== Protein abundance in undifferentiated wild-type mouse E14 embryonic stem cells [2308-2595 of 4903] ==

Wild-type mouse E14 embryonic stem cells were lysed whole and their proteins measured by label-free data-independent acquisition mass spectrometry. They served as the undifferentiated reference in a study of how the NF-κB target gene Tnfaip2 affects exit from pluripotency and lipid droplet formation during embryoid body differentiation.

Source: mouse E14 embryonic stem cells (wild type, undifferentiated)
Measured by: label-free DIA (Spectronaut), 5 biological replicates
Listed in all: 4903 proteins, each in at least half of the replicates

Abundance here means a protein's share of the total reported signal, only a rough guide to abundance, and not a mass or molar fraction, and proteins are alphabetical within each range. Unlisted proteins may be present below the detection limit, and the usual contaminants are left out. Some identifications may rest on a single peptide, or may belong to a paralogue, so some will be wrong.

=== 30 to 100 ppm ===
gene name,protein id,protein name
Aarsd1,Q3THG9,Alanyl-tRNA editing protein Aarsd1
Abcg2,Q7TMS5,Broad substrate specificity ATP-binding cassette transporter ABCG2
Acadvl,P50544,"Very long-chain specific acyl-CoA dehydrogenase, mitochondrial"
Actn2,Q9JI91,Alpha-actinin-2
Acy1,Q99JW2,Aminoacylase-1
Ada,P03958,Adenosine deaminase
Adissp,Q9D1K7,Adipose-secreted signaling protein
Afg3l2,Q8JZQ2,Mitochondrial inner membrane m-AAA protease component AFG3L2
Ak1,Q9R0Y5,Adenylate kinase isoenzyme 1
Ak6,Q8VCP8,Adenylate kinase isoenzyme 6
Anapc1,P53995,Anaphase-promoting complex subunit 1
Apobec3,Q99J72,DNA dC->dU-editing enzyme APOBEC-3
Arhgef2,Q60875,Rho guanine nucleotide exchange factor 2
Ark2n,Q8BH50,Protein ARK2N
Arl3,Q9WUL7,ADP-ribosylation factor-like protein 3
Asrgl1,Q8C0M9,Isoaspartyl peptidase/L-asparaginase
Ate1,Q9Z2A5,Arginyl-tRNA--protein transferase 1
Atf1,P81269,Cyclic AMP-dependent transcription factor ATF-1
Atp12a,Q9Z1W8,Potassium-transporting ATPase alpha chain 2
Atp5mj,P56379,"ATP synthase F(0) complex subunit j, mitochondrial"
Atp6v1c1,Q9Z1G3,V-type proton ATPase subunit C 1
Bcap31,Q61335,B-cell receptor-associated protein 31
Bcar1,Q61140,Breast cancer anti-estrogen resistance protein 1
Bcl7c,O08664,B-cell CLL/lymphoma 7 protein family member C
Bdh1,Q80XN0,"D-beta-hydroxybutyrate dehydrogenase, mitochondrial"
Blvrb,Q923D2,Flavin reductase (NADPH)
Brd2,Q7JJ13,Bromodomain-containing protein 2
Bri3bp,Q8BXV2,BRI3-binding protein
Cactin,Q9CS00,Splicing factor Cactin
Capg,P24452,Macrophage-capping protein
Ccdc47,Q9D024,PAT complex subunit CCDC47
Ccdc86,Q9JJ89,Coiled-coil domain-containing protein 86
Ccna2,P51943,Cyclin-A2
Ccnh,Q61458,Cyclin-H
Cd2ap,Q9JLQ0,CD2-associated protein
Cdk5rap3,Q99LM2,CDK5 regulatory subunit-associated protein 3
Cenpa,O35216,Histone H3-like centromeric protein A
Chmp2a,Q9DB34,Charged multivesicular body protein 2a
Chmp7,Q8R1T1,Charged multivesicular body protein 7
Ciao2b,Q9D187,Cytosolic iron-sulfur assembly component 2B
Cit,P49025,Citron Rho-interacting kinase
Clasp1,Q80TV8,CLIP-associating protein 1
Clp1,Q99LI9,Polyribonucleotide 5'-hydroxyl-kinase Clp1
Cmas,Q99KK2,N-acylneuraminate cytidylyltransferase
Cmc1,Q9CPZ8,COX assembly mitochondrial protein homolog
Cnot10,Q8BH15,CCR4-NOT transcription complex subunit 10
Cnot8,Q9D8X5,CCR4-NOT transcription complex subunit 8
Col1a1,P11087,Collagen alpha-1(I) chain
Cops7b,Q8BV13,COP9 signalosome complex subunit 7b
Crlf3,Q9Z2L7,Cytokine receptor-like factor 3
Ctcf,Q61164,Transcriptional repressor CTCF
Ctnna2,Q61301,Catenin alpha-2
Dad1,P61804,Dolichyl-diphosphooligosaccharide--protein glycosyltransferase subunit DAD1
Dap3,Q9ER88,Small ribosomal subunit protein mS29
Dars2,Q8BIP0,"Aspartate--tRNA ligase, mitochondrial"
Dbn1,Q9QXS6,Drebrin
Dbr1,Q923B1,Lariat debranching enzyme
Dck,P43346,Deoxycytidine kinase
Dctn1,O08788,Dynactin subunit 1
Dcun1d5,Q9CXV9,DCN1-like protein 5
Dda1,Q9D9Z5,DET1- and DDB1-associated protein 1
Ddx52,Q8K301,Probable ATP-dependent RNA helicase DDX52
Derl1,Q99J56,Derlin-1
Dhrs1,Q99L04,Dehydrogenase/reductase SDR family member 1
Dhx57,Q6P5D3,Putative ATP-dependent RNA helicase DHX57
Dhx8,A2A4P0,ATP-dependent RNA helicase DHX8
Diaph1,O08808,Protein diaphanous homolog 1
Dido1,Q8C9B9,Death-inducer obliterator 1
Dlg1,Q811D0,Disks large homolog 1
Dnaaf10,Q8BGF3,Dynein axonemal assembly factor 10
Dnah12,Q3V0Q1,Dynein axonemal heavy chain 12
Dnajb11,Q99KV1,DnaJ homolog subfamily B member 11
Dnajc17,Q91WT4,DnaJ homolog subfamily C member 17
Dnm2,P39054,Dynamin-2
Dpysl3,Q62188,Dihydropyrimidinase-related protein 3
Drap1,Q9D6N5,Dr1-associated corepressor
Eipr1,Q8K0G5,EARP and GARP complex-interacting protein 1
Emc2,Q9CRD2,ER membrane protein complex subunit 2
Emc4,Q9CZX9,ER membrane protein complex subunit 4
Eml4,Q3UMY5,Echinoderm microtubule-associated protein-like 4
Eno3,P21550,Beta-enolase
Ephb4,P54761,Ephrin type-B receptor 4
Ergic1,Q9DC16,Endoplasmic reticulum-Golgi intermediate compartment protein 1
Esf1,Q3V1V3,ESF1 homolog
Exosc1,Q9DAA6,Exosome complex component CSL4
Ezh2,Q61188,Histone-lysine N-methyltransferase EZH2
Fam50a,Q9WV03,Protein FAM50A
Fam98a,Q3TJZ6,Protein FAM98A
Fbln1,Q08879,Fibulin-1
Fiz1,Q9WTJ4,Flt3-interacting zinc finger protein 1
Fnbp1l,Q8K012,Formin-binding protein 1-like
Fth1,P09528,Ferritin heavy chain
Fto,Q8BGW1,Alpha-ketoglutarate-dependent dioxygenase FTO
Fxn,O35943,"Frataxin, mitochondrial"
Gatb,Q99JT1,"Glutamyl-tRNA(Gln) amidotransferase subunit B, mitochondrial"
Gatd3,Q9D172,"Glutamine amidotransferase-like class 1 domain-containing protein 3, mitochondrial"
Gclc,P97494,Glutamate--cysteine ligase catalytic subunit
Gins1,Q9CZ15,DNA replication complex GINS protein PSF1
Gins3,Q9CY94,DNA replication complex GINS protein PSF3
Gls,D3Z7P3,"Glutaminase kidney isoform, mitochondrial"
Golt1b,Q9CR60,Vesicle transport protein GOT1B
Gorasp2,Q99JX3,Golgi reassembly-stacking protein 2
Gpc3,Q8CFZ4,Glypican-3
Gpn3,Q9D3W4,GPN-loop GTPase 3
Gpr55,Q3UJF0,G-protein coupled receptor 55
H1-0,P10922,Histone H1.0
Herc4,Q6PAV2,Probable E3 ubiquitin-protein ligase HERC4
Hexim1,Q8R409,Protein HEXIM1
Htatsf1,Q8BGC0,17S U2 SnRNP complex component HTATSF1
Ilk,O55222,Scaffold protein ILK
Impa2,Q91UZ5,Inositol monophosphatase 2
Ints4,Q8CIM8,Integrator complex subunit 4
Ints5,Q8CHT3,Integrator complex subunit 5
Ints8,Q80V86,Integrator complex subunit 8
Ints9,Q8K114,Integrator complex subunit 9
Ipo8,Q7TMY7,Importin-8
Jmjd6,Q9ERI5,Bifunctional arginine demethylase and lysyl-hydroxylase JMJD6
Jup,Q02257,Junction plakoglobin
Kdm5b,Q80Y84,Lysine-specific demethylase 5B
Kif14,L0N7N1,Kinesin-like protein KIF14
Kif20a,P97329,Kinesin-like protein KIF20A
Krt19,P19001,"Keratin, type I cytoskeletal 19"
Lactb2,Q99KR3,Endoribonuclease LACTB2
Lage3,Q9CR70,EKC/KEOPS complex subunit Lage3
Lamtor3,O88653,Ragulator complex protein LAMTOR3
Lrrc41,Q8K1C9,Leucine-rich repeat-containing protein 41
Lypla2,Q9WTL7,Acyl-protein thioesterase 2
Lzic,Q8K3C3,Protein LZIC
Mad1l1,Q9WTX8,Mitotic spindle assembly checkpoint protein MAD1
Map2k2,Q63932,Dual specificity mitogen-activated protein kinase kinase 2
Mccc2,Q3ULD5,"Methylcrotonoyl-CoA carboxylase beta chain, mitochondrial"
Mdc1,Q5PSV9,Mediator of DNA damage checkpoint protein 1
Mdp1,Q9D967,Magnesium-dependent phosphatase 1
Mfsd10,Q9D2V8,Major facilitator superfamily domain-containing protein 10
Mkrn1,Q9QXP6,E3 ubiquitin-protein ligase makorin-1
Mms19,Q9D071,MMS19 nucleotide excision repair protein homolog
Mrpl11,Q9CQF0,Large ribosomal subunit protein uL11m
Mrpl13,Q9D1P0,Large ribosomal subunit protein uL13m
Mrpl15,Q9CPR5,Large ribosomal subunit protein uL15m
Mrpl16,Q99N93,Large ribosomal subunit protein uL16m
Mrpl20,Q9CQL4,Large ribosomal subunit protein bL20m
Mrpl23,O35972,Large ribosomal subunit protein uL23m
Mrpl34,Q99N91,Large ribosomal subunit protein bL34m
Mrps2,Q924T2,Small ribosomal subunit protein uS2m
Mrps21,P58059,Small ribosomal subunit protein bS21m
Mrps22,Q9CXW2,Small ribosomal subunit protein mS22
Mrps24,Q9CQV5,Small ribosomal subunit protein uS3m
Mrps25,Q9D125,Small ribosomal subunit protein mS25
Mrps30,Q9D0G0,Large ribosomal subunit protein mL65
Mrps31,Q61733,Small ribosomal subunit protein mS31
Msmo1,Q9CRA4,Methylsterol monooxygenase 1
Mtf2,Q02395,Metal-response element-binding transcription factor 2
Mtnd5,P03921,NADH-ubiquinone oxidoreductase chain 5
Mtr,A6H5Y3,Methionine synthase
Naa35,Q6PHQ8,"N-alpha-acetyltransferase 35, NatC auxiliary subunit"
Naxe,Q8K4Z3,NAD(P)H-hydrate epimerase
Nckap1,P28660,Nck-associated protein 1
Ncstn,P57716,Nicastrin
Ndufa8,Q9DCJ5,NADH dehydrogenase [ubiquinone] 1 alpha subcomplex subunit 8
Ndufaf2,Q59J78,NADH dehydrogenase [ubiquinone] 1 alpha subcomplex assembly factor 2
Ndufb4,Q9CQC7,NADH dehydrogenase [ubiquinone] 1 beta subcomplex subunit 4
Ndufb9,Q9CQJ8,NADH dehydrogenase [ubiquinone] 1 beta subcomplex subunit 9
Nelfa,Q8BG30,Negative elongation factor A
Nfatc2ip,O09130,NFATC2-interacting protein
Nr0b1,Q61066,Nuclear receptor subfamily 0 group B member 1
Nrde2,Q80XC6,Nuclear exosome regulator NRDE2
Nub1,P54729,NEDD8 ultimate buster 1
Nusap1,Q9ERH4,Nucleolar and spindle-associated protein 1
Nxt1,Q9QZV9,NTF2-related export protein 1
Oga,Q9EQQ9,Protein O-GlcNAcase
Ogfr,Q99PG2,Opioid growth factor receptor
Opa1,P58281,"Dynamin-like GTPase OPA1, mitochondrial"
Pam16,Q9CQV1,Mitochondrial import inner membrane translocase subunit TIM16
Papola,Q61183,Poly(A) polymerase alpha
Pard3,Q99NH2,Partitioning defective 3 homolog
Parg,O88622,Poly(ADP-ribose) glycohydrolase
Pcyox1,Q9CQF9,Prenylcysteine oxidase 1
Pdhx,Q8BKZ9,"Pyruvate dehydrogenase protein X component, mitochondrial"
Pdlim1,O70400,PDZ and LIM domain protein 1
Pdlim7,Q3TJD7,PDZ and LIM domain protein 7
Pdxdc1,Q99K01,Pyridoxal-dependent decarboxylase domain-containing protein 1
Pgap1,Q3UUQ7,GPI inositol-deacylase
Plod3,Q9R0E1,Multifunctional procollagen lysine hydroxylase and glycosyltransferase LH3
Pmm2,Q9Z2M7,Phosphomannomutase 2
Pnpo,Q91XF0,Pyridoxine-5'-phosphate oxidase
Pnpt1,Q8K1R3,"Polyribonucleotide nucleotidyltransferase 1, mitochondrial"
Poglut1,Q8BYB9,Protein O-glucosyltransferase 1
Polr1b,P70700,DNA-directed RNA polymerase I subunit RPA2
Pom121,Q8K3Z9,Nuclear envelope pore membrane protein POM 121
Pou2f1,P25425,"POU domain, class 2, transcription factor 1"
Ppic,P30412,Peptidyl-prolyl cis-trans isomerase C
Ppm1a,P49443,Protein phosphatase 1A
Ppm1b,P36993,Protein phosphatase 1B
Ppp1r18,Q8BQ30,Phostensin
Ppp1r8,Q8R3G1,Nuclear inhibitor of protein phosphatase 1
Ppp2r5a,Q6PD03,Serine/threonine-protein phosphatase 2A 56 kDa regulatory subunit alpha isoform
Praf2,Q9JIG8,PRA1 family protein 2
Prkaca,P05132,cAMP-dependent protein kinase catalytic subunit alpha
Prkar2a,P12367,cAMP-dependent protein kinase type II-alpha regulatory subunit
Prkdc,P97313,DNA-dependent protein kinase catalytic subunit
Prorsd1,Q9D820,Prolyl-tRNA synthetase associated domain-containing protein 1
Psmb8,P28063,Proteasome subunit beta type-8
Psme4,Q5SSW2,Proteasome activator complex subunit 4
Psmg2,Q9EST4,Proteasome assembly chaperone 2
Pus1,Q9WU56,Pseudouridylate synthase 1 homolog
Qtrt2,B8ZXI1,Queuine tRNA-ribosyltransferase accessory subunit 2
Rab35,Q6PHN9,Ras-related protein Rab-35
Ramac,Q9CQY2,RNA guanine-N7 methyltransferase activating subunit
Rbm12,Q8R4X3,RNA-binding protein 12
Rbm19,Q8R3C6,Probable RNA-binding protein 19
Rbm4b,Q8VE92,RNA-binding protein 4B
Rcor2,Q8C796,REST corepressor 2
Rnf181,Q9CY62,E3 ubiquitin-protein ligase RNF181
Rp1,P56716,Oxygen-regulated protein 1
Rpf1,Q7TND5,Ribosome production factor 1
Rrp8,Q9DB85,Ribosomal RNA-processing protein 8
Rwdd1,Q9CQK7,RWD domain-containing protein 1
Sbno1,Q689Z5,Protein strawberry notch homolog 1
Selenof,Q9ERR7,Selenoprotein F
Selenoi,Q80TA1,Ethanolaminephosphotransferase 1
Serpinf1,P97298,Pigment epithelium-derived factor
Sgpl1,Q8R0X7,Sphingosine-1-phosphate lyase 1
Ska1,Q9CPV1,SKA complex subunit 1
Ska3,Q8C263,SKA complex subunit 3
Slc25a22,Q9D6M3,Mitochondrial glutamate carrier 1
Slc7a3,P70423,Cationic amino acid transporter 3
Sltm,Q8CH25,SAFB-like transcription modulator
Smap1,Q91VZ6,Stromal membrane-associated protein 1
Snap23,O09044,Synaptosomal-associated protein 23
Snx18,Q91ZR2,Sorting nexin-18
Spryd4,Q91WK1,SPRY domain-containing protein 4
Src,P05480,Proto-oncogene tyrosine-protein kinase Src
Srfbp1,Q9CZ91,Serum response factor-binding protein 1
Stag1,Q9D3E6,Cohesin subunit SA-1
Stx5,Q8K1E0,Syntaxin-5
Surf4,Q64310,Surfeit locus protein 4
Syne2,Q6ZWQ0,Nesprin-2
Tacc3,Q9JJ11,Transforming acidic coiled-coil-containing protein 3
Taf9,Q8VI33,Transcription initiation factor TFIID subunit 9
Tamm41,Q3TUH1,"Phosphatidate cytidylyltransferase, mitochondrial"
Tasor,Q69ZR9,Protein TASOR
Tbc1d13,Q8R3D1,TBC1 domain family member 13
Tex30,Q3TUU5,Testis-expressed protein 30
Tial1,P70318,Nucleolysin TIAR
Timm23,Q9WTQ8,Mitochondrial import inner membrane translocase subunit Tim23
Tipin,Q91WA1,TIMELESS-interacting protein
Tiprl,Q8BH58,TIP41-like protein
Tln2,Q71LX4,Talin-2
Tlr13,Q6R5N8,Toll-like receptor 13
Tm9sf4,Q8BH24,Transmembrane 9 superfamily member 4
Tmed5,Q9CXE7,Transmembrane emp24 domain-containing protein 5
Tmem109,Q3UBX0,Voltage-gated monoatomic cation channel TMEM109
Tmem209,Q8BRG8,Transmembrane protein 209
Tmem214,Q8BM55,Transmembrane protein 214
Tnpo2,Q99LG2,Transportin-2
Tom1,O88746,Target of Myb1 membrane trafficking protein
Trappc11,B2RXC1,Trafficking protein particle complex subunit 11
Trim33,Q99PP7,E3 ubiquitin-protein ligase TRIM33
Trmt11,Q9CWH5,tRNA (guanine(10)-N(2))-methyltransferase TRMT11
Trmt6,Q8CE96,tRNA (adenine(58)-N(1))-methyltransferase non-catalytic subunit TRM6
Tsr2,Q8C8T8,Pre-rRNA-processing protein TSR2 homolog
Ttc1,Q91Z38,Tetratricopeptide repeat protein 1
Txlna,Q6PAM1,Alpha-taxilin
Uap1,Q91YN5,UDP-N-acetylhexosamine pyrophosphorylase
Ube2a,Q9Z255,Ubiquitin-conjugating enzyme E2 A
Ube2e1,P52482,Ubiquitin-conjugating enzyme E2 E1
Unc119b,Q8C4B4,Protein unc-119 homolog B
Ung,P97931,Uracil-DNA glycosylase
Usp4,P35123,Ubiquitin carboxyl-terminal hydrolase 4
Vamp4,O70480,Vesicle-associated membrane protein 4
Wdr6,Q99ME2,tRNA (34-2'-O)-methyltransferase regulator WDR6
Wipi2,Q80W47,WD repeat domain phosphoinositide-interacting protein 2
Wtap,Q9ER69,Pre-mRNA-splicing regulator WTAP
Xpnpep3,B7ZMP1,Xaa-Pro aminopeptidase 3
Yars2,Q8BYL4,"Tyrosine--tRNA ligase, mitochondrial"
Yif1b,Q9CX30,Protein YIF1B
Yme1l1,O88967,ATP-dependent zinc metalloprotease YME1L1
Yrdc,Q3U5F4,Threonylcarbamoyl-AMP synthase
Ythdf1,P59326,YTH domain-containing family protein 1
Zbtb8os,Q505B7,Protein archease
Zfr,O88532,Zinc finger RNA-binding protein
Zmpste24,Q80W54,CAAX prenyl protease 1 homolog
Zmym2,Q9CU65,Zinc finger MYM-type protein 2
Znf281,Q99LI5,Zinc finger protein 281
Znf593,Q9DB42,Zinc finger protein 593
Znfx1,Q8R151,NFX1-type zinc finger-containing protein 1
Zng1,Q8VEH6,Zinc-regulated GTPase metalloprotein activator 1
Zw10,O54692,Centromere/kinetochore protein zw10 homolog